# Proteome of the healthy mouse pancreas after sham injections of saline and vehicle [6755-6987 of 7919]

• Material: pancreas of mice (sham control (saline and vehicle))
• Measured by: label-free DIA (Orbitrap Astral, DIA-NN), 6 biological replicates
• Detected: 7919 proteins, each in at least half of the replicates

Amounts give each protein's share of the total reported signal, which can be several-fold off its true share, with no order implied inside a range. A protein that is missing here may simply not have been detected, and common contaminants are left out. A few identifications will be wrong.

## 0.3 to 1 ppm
• Abcd1, ATP-binding cassette sub-family D member 1
• Ablim2, Actin-binding LIM protein 2
• Abraxas1, BRCA1-A complex subunit Abraxas 1
• Acot8, Acyl-coenzyme A thioesterase 8
• Acsl3, Fatty acid CoA ligase Acsl3
• Acvr2a, Activin receptor type-2A
• Ago3, Protein argonaute-3
• AI182371, Expressed sequence AI182371
• Ak6, Adenylate kinase isoenzyme 6
• Akap7, A-kinase anchor protein 7 isoform gamma
• Anxa8, Annexin A8
• Ap3s2, AP-3 complex subunit sigma-2
• Arhgap21, Rho GTPase-activating protein 21
• Arhgap26, Rho GTPase-activating protein 26
• Arhgap35, Rho GTPase-activating protein 35
• Arnt, Aryl hydrocarbon receptor nuclear translocator
• Art3, Ecto-ADP-ribosyltransferase 3
• Atf6, Cyclic AMP-dependent transcription factor ATF-6 alpha
• Bcl2l14, Apoptosis facilitator Bcl-2-like protein 14
• Btnl9, Butyrophilin-like protein 9
• Caap1, Caspase activity and apoptosis inhibitor 1
• Cabp2, Calcium-binding protein 2
• Cd180, CD180 antigen
• Cd48, CD48 antigen
• Cdan1, Codanin-1
• Cdk13, Cyclin-dependent kinase 13
• Cdkn2c, Cyclin-dependent kinase 4 inhibitor C
• Cend1, Cell cycle exit and neuronal differentiation protein 1
• Cers4, Ceramide synthase 4
• Ces2e, Pyrethroid hydrolase Ces2e
• Cfap36, Cilia- and flagella-associated protein 36
• Chd1, Chromodomain-helicase-DNA-binding protein 1
• Cobl, Protein cordon-bleu
• Col12a1, Collagen alpha-1(XII) chain
• Coq10b, Coenzyme Q-binding protein COQ10 homolog B, mitochondrial
• Cracr2b, EF-hand calcium-binding domain-containing protein 4A
• Crmp1, Dihydropyrimidinase-related protein 1
• Cry1, Cryptochrome-1
• Crybg1, Crystallin beta-gamma domain containing 1
• Cttnbp2nl, CTTNBP2 N-terminal-like protein
• Dagla, Diacylglycerol lipase-alpha
• Dalrd3, DALR anticodon-binding domain-containing protein 3
• Dhps, Deoxyhypusine synthase
• Dipk1a, Divergent protein kinase domain 1A
• Dnttip1, Deoxynucleotidyltransferase terminal-interacting protein 1
• Dock6, Dedicator of cytokinesis protein 6
• Edaradd, Ectodysplasin-A receptor-associated adapter protein
• Eepd1, Endonuclease/exonuclease/phosphatase family domain-containing protein 1
• Ehd3, EH domain-containing protein 3
• Ehmt1, Histone-lysine N-methyltransferase EHMT1
• Ehmt2, Histone-lysine N-methyltransferase EHMT2
• Emilin2, EMILIN-2
• Enpp3, Ectonucleotide pyrophosphatase/phosphodiesterase family member 3
• Entpd6, Ectonucleoside triphosphate diphosphohydrolase 6
• Ercc2, General transcription and DNA repair factor IIH helicase subunit XPD
• Ern1, Serine/threonine-protein kinase/endoribonuclease IRE1
• Fam120b, Constitutive coactivator of peroxisome proliferator-activated receptor gamma
• Fam20c, Extracellular serine/threonine protein kinase FAM20C
• Fap, Prolyl endopeptidase FAP
• Fastkd2, FAST kinase domain-containing protein 2, mitochondrial
• Fbxl15, F-box/LRR-repeat protein 15
• Fbxl4, F-box/LRR-repeat protein 4
• Fbxo4, F-box only protein 4
• Fem1b, Protein fem-1 homolog B
• Ferry3, FERRY endosomal RAB5 effector complex subunit 3
• Fhl2, Four and a half LIM domains protein 2
• Fmod, Fibromodulin
• Fut11, GDP-fucose protein O-fucosyltransferase 4
• Gbp6, Guanylate-binding protein 6
• Gng2, Guanine nucleotide-binding protein G(I)/G(S)/G(O) subunit gamma-2
• Gpatch4, G patch domain-containing protein 4
• Gramd1a, Protein Aster-A
• Gtf2h4, General transcription factor IIH subunit 4
• Gtpbp2, GTP-binding protein 2
• H1f10, H1.10 linker histone
• H2-Q4, Histocompatibility 2, Q region locus 4
• Hcfc2, Host cell factor 2
• Herc2, E3 ubiquitin-protein ligase HERC2
• Hpdl, 4-hydroxyphenylpyruvate dioxygenase-like protein
• Hps5, BLOC-2 complex member HPS5
• Hycc1, Hyccin
• Igdcc4, Immunoglobulin superfamily DCC subclass member 4
• Ighv6-6, Immunoglobulin heavy variable 6-6
• Igkv12-41, Immunoglobulin kappa chain variable 12-41
• Igkv8-24, Immunoglobulin kappa chain variable 8-24
• Ina, Alpha-internexin
• Ipo13, Importin-13
• Irf9, Interferon regulatory factor 9
• Isg20l2, Interferon-stimulated 20 kDa exonuclease-like 2
• Itpk1, Inositol-tetrakisphosphate 1-kinase
• Kcnab2, Voltage-gated potassium channel subunit beta-2
• Kdm2a, Lysine-specific demethylase 2A
• Klf13, Krueppel-like factor 13
• Kxd1, KxDL motif-containing protein 1
• Ldb3, LIM domain-binding protein 3
• Lipt1, Lipoyl amidotransferase LIPT1, mitochondrial
• Lrrc14, Leucine-rich repeat-containing protein 14
• Lrrc20, Leucine-rich repeat-containing protein 20
• Lzts2, Leucine zipper putative tumor suppressor 2
• Map6, Microtubule-associated protein 6
• Mark3, MAP/microtubule affinity-regulating kinase 3
• Mau2, MAU2 chromatid cohesion factor homolog
• Mcrs1, Microspherule protein 1
• Med12, Mediator of RNA polymerase II transcription subunit 12
• Med15, Mediator of RNA polymerase II transcription subunit 15
• Med25, Mediator of RNA polymerase II transcription subunit 25
• Met, Hepatocyte growth factor receptor
• Mia, Melanoma-derived growth regulatory protein
• Mideas, Mitotic deacetylase associated SANT domain protein
• Mier1, Mesoderm induction early response protein 1
• Mindy2, Ubiquitin carboxyl-terminal hydrolase MINDY-2
• Mocs2, Molybdopterin synthase catalytic subunit
• Morc2a, ATPase MORC2A
• Mpeg1, Macrophage-expressed gene 1 protein
• Mpv17l2, Mpv17-like protein 2
• Mpz, Myelin protein P0
• Msl3, MSL complex subunit 3
• Msrb3, Methionine-R-sulfoxide reductase B3, mitochondrial
• Mtif3, Translation initiation factor IF-3, mitochondrial
• Mtmr14, Phosphatidylinositol-3,5-bisphosphate 3-phosphatase MTMR14
• Mtrf1l, Peptide chain release factor 1-like, mitochondrial
• N4bp2, NEDD4-binding protein 2-like 2
• Nbeal1, Neurobeachin like 1
• Nedd1, Protein NEDD1
• Nek3, Serine/threonine-protein kinase Nek3
• Nkapd1, NKAP domain containing 1
• Nr2f2, COUP transcription factor 2
• Nr5a2, Nuclear receptor subfamily 5 group A member 2
• Nudt13, NAD(P)H pyrophosphatase NUDT13, mitochondrial
• Nudt6, Nucleoside diphosphate-linked moiety X motif 6
• Optn, Optineurin
• Osbpl5, Oxysterol-binding protein-related protein 5
• Osmr, Oncostatin-M-specific receptor subunit beta
• Pabir1, P2R1A-PPP2R2A-interacting phosphatase regulator 1
• Pan2, PAN2-PAN3 deadenylation complex catalytic subunit Pan2
• Pars2, Probable proline--tRNA ligase, mitochondrial
• Patl1, Protein PAT1 homolog 1
• Paxx, Protein PAXX
• Pcbp3, Poly(rC)-binding protein 3
• Pcsk6, Proprotein convertase subtilisin/kexin type 6
• Pdzk1ip1, PDZK1-interacting protein 1
• Pex6, Peroxisomal ATPase PEX6
• Phf2, Lysine-specific demethylase PHF2
• Phka1, Phosphorylase b kinase regulatory subunit alpha, skeletal muscle isoform
• Phyh, Phytanoyl-CoA dioxygenase, peroxisomal
• Pigh, Phosphatidylinositol N-acetylglucosaminyltransferase subunit H
• Pip5k1a, Phosphatidylinositol 4-phosphate 5-kinase type-1 alpha
• Plekha2, Pleckstrin homology domain-containing family A member 2
• Plekhm2, Pleckstrin homology domain-containing family M member 2
• Pm20d2, Xaa-Arg dipeptidase
• Pof1b, Protein POF1B
• Polr1e, DNA-directed RNA polymerase I subunit RPA49
• Polr2d, DNA-directed RNA polymerase II subunit RPB4
• Polr3f, DNA-directed RNA polymerase III subunit RPC6
• Pomk, Protein O-mannose kinase
• Ppfibp2, Liprin-beta-2
• Ppp1r35, Protein phosphatase 1 regulatory subunit 35
• Prkcz, Protein kinase C zeta type
• Ptdss2, Phosphatidylserine synthase 2
• Q3UE31, Uncharacterized protein KIAA0930 homolog
• Rab12, Ras-related protein Rab-12
• Rab9b, Ras-related protein Rab-9B
• Rapgef1, CRK SH3-binding GNRP
• Rasa2, Ras GTPase-activating protein 2
• Rb1cc1, RB1-inducible coiled-coil protein 1
• Rbp7, Retinoid-binding protein 7
• Rcsd1, CapZ-interacting protein
• Rhbdd1, Rhomboid-related protein 4
• Rlig1, RNA ligase 1
• Rnf13, E3 ubiquitin-protein ligase RNF13
• Rnf149, E3 ubiquitin-protein ligase RNF149
• Rnpc3, RNA-binding region-containing protein 3
• Rragd, Ras-related GTP-binding protein D
• S1pr1, Sphingosine 1-phosphate receptor 1
• Sap130, Histone deacetylase complex subunit SAP130
• Scaf4, SR-related and CTD-associated factor 4
• Septin1, Septin-1
• Serpina7, Thyroxine-binding globulin
• Setd7, Histone-lysine N-methyltransferase SETD7
• Sgsm1, Small G protein signaling modulator 1
• Slc20a2, Sodium-dependent phosphate transporter 2
• Slc25a28, Mitoferrin-2
• Slc29a3, Equilibrative nucleoside transporter 3
• Slc2a3, Solute carrier family 2, facilitated glucose transporter member 3
• Slc35g1, Solute carrier family 35 member G1
• Slco2a1, Solute carrier organic anion transporter family member 2A1
• Slco2b1, Solute carrier organic anion transporter family member 2B1
• Snip1, Smad nuclear-interacting protein 1
• Snta1, Alpha-1-syntrophin
• Spg11, Spatacsin
• Spryd3, SPRY domain containing 3
• Srd5a3, Polyprenal reductase
• Srxn1, Sulfiredoxin-1
• Stambpl1, AMSH-like protease
• Suz12, Polycomb protein Suz12
• Swi5, DNA repair protein SWI5 homolog
• Syngr1, Synaptogyrin-1
• Taf4, TATA-box binding protein associated factor 4
• Tcp11l2, T-complex protein 11-like protein 2
• Tdp1, Tyrosyl-DNA phosphodiesterase 1
• Tgfbr1, TGF-beta receptor type-1
• Thtpa, Thiamine-triphosphatase
• Tk2, Thymidine kinase 2, mitochondrial
• Tmem119, Transmembrane protein 119
• Tmem163, Transmembrane protein 163
• Tmem59, Transmembrane protein 59
• Tmtc4, Protein O-mannosyl-transferase TMTC4
• Tpcn1, Two pore calcium channel protein 1
• Trafd1, TRAF-type zinc finger domain-containing protein 1
• Trim24, Transcription intermediary factor 1-alpha
• Trim3, Tripartite motif-containing protein 3
• Trmt11, tRNA (guanine(10)-N(2))-methyltransferase TRMT11
• Trmu, Mitochondrial tRNA-specific 2-thiouridylase 1
• Trp53i11, Tumor protein p53-inducible protein 11
• Tsc22d3, TSC22 domain family protein 3
• Tusc1, Tumor suppressor candidate gene 1 protein homolog
• Tyw5, tRNA wybutosine-synthesizing protein 5
• Ulk1, Serine/threonine-protein kinase ULK1
• Usp40, Ubiquitin carboxyl-terminal hydrolase 40
• Vamp5, Vesicle-associated membrane protein 5
• Vangl1, Vang-like protein 1
• Vps54, Vacuolar protein sorting-associated protein 54
• Wdfy3, WD repeat and FYVE domain-containing protein 3
• Wdr81, WD repeat-containing protein 81
• Whr1, Winged helix repair factor 1
• Zbtb11, Zinc finger and BTB domain-containing protein 11
• Zer1, Protein zer-1 homolog
• Zfc3h1, Zinc finger, C3H1-type containing
• Zfp36l2, mRNA decay activator protein ZFP36L2
• Zfyve21, Zinc finger FYVE domain-containing protein 21
• Zfyve27, Protrudin
• Zhx3, Zinc fingers and homeoboxes protein 3
• Znf143, Zinc finger protein 143